# Trypanosoma cruzi Glucosamine-6-phosphate isomerase (C4B63_20g170)

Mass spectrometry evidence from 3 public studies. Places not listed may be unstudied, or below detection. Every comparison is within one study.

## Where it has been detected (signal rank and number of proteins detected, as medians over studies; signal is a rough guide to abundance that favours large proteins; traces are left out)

• cultured cells  #320 of 3200 (1 study)
• trypomastigotes  #320 of 2300 (1 study)
• cultured cells (Trypanosoma cruzi with Rattus norvegicus)  #440 of 3100 (1 study)

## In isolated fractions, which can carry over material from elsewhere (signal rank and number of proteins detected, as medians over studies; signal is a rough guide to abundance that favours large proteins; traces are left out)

• cultured cells, soluble fraction  #110 of 2000 (1 study)